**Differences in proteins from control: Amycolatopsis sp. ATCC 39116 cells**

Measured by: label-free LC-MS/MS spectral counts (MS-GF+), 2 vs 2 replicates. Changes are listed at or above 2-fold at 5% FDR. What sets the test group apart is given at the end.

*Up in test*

| Id | Name | Fold |
| --- | --- | --- |
| WP_020416142.1 | amidohydrolase | 160x |
| WP_027935819.1 | alcohol dehydrogenase | 99x |
| WP_027935560.1 | alcohol dehydrogenase | 96x |
| WP_020422710.1 | methane monooxygenase | 63x |
| WP_020422175.1 | beta-glucosidase | 46x |
| WP_027936281.1 | ABC transporter substrate-binding protein | 39x |
| WP_020422632.1 | FAD-dependent oxidoreductase | 39x |
| WP_020422706.1 | amidohydrolase | 35x |
| WP_020422703.1 | molecular chaperone GroEL | 31x |
| WP_020422544.1 | carbon monoxide dehydrogenase | 19x |
| WP_020422543.1 | aldehyde dehydrogenase | 18x |
| WP_020422704.1 | alcohol dehydrogenase | 18x |
| WP_051123666.1 | monooxygenase | 15x |
| WP_020415819.1 | hypothetical protein | 9.3x |
| WP_020422542.1 | carbon-monoxide dehydrogenase | 8.7x |
| WP_027931380.1 | sugar ABC transporter substrate-binding protein | 5.9x |
| WP_020418119.1 | malate synthase | 4.6x |

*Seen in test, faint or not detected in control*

| Id | Protein name | Replicates detected |
| --- | --- | --- |
| WP_020422708.1 | toluene hydroxylase | 2/2 |
| WP_020422261.1 | peptidase | 2/2 |
| WP_020415805.1 | hypothetical protein | 2/2 |
| WP_020422719.1 | glyoxalase | 2/2 |
| vdh | Vanillin dehydrogenase | 2/2 |
| WP_020418016.1 | peptide ABC transporter substrate-binding protein | 2/2 |
| WP_020417102.1 | hypothetical protein | 2/2 |
| WP_020422721.1 | acyl-CoA dehydrogenase | 2/2 |
| WP_020416103.1 | aldehyde dehydrogenase | 2/2 |
| WP_020422345.1 | gamma-glutamyltransferase | 2/2 |
| WP_020418018.1 | alcohol dehydrogenase | 2/2 |
| WP_020423192.1 | glycine cleavage system protein T | 2/2 |
| WP_020422709.1 | CDP-6-deoxy-delta-3,4-glucoseen reductase | 2/2 |
| WP_039791018.1 | NmrA family transcriptional regulator | 2/2 |
| WP_020421973.1 | hypothetical protein | 2/2 |
| WP_020422153.1 | Vanillate monooxygenase | 2/2 |
| WP_020416100.1 | alcohol dehydrogenase | 2/2 |
| WP_020421398.1 | aldehyde dehydrogenase | 2/2 |
| WP_020417205.1 | 2,3-butanediol dehydrogenase | 2/2 |
| WP_020415818.1 | hypothetical protein | 2/2 |

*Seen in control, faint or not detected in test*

| Gene or accession | Protein name | Replicates detected |
| --- | --- | --- |
| WP_020422999.1 | hypothetical protein | 2/2 |
| WP_027936616.1 | ABC transporter ATP-binding protein | 2/2 |
| WP_020416924.1 | molybdenum ABC transporter ATP-binding protein | 2/2 |
| WP_020423001.1 | two-component system sensor histidine kinase | 2/2 |

The two groups: alkaline pretreated liquor vs M9 medium, day 5. Amycolatopsis sp. ATCC 39116 is a soil actinomycete that can catabolize aromatic compounds released from lignin. Cells were grown for 5 days either in M9 minimal salts medium or in medium containing alkaline pretreated liquor, the lignin-rich stream from alkaline pretreatment of plant biomass, and cell pellet proteins were compared by label-free LC-MS/MS.

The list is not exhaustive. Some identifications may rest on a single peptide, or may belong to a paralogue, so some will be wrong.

Several alcohol and aldehyde dehydrogenases, amidohydrolases, vanillin dehydrogenase and a multicomponent diiron monooxygenase (annotated as methane monooxygenase, toluene hydroxylase and an associated reductase) rise in the liquor. Carbon monoxide dehydrogenase-type molybdoenzymes and a beta-glucosidase rise as well.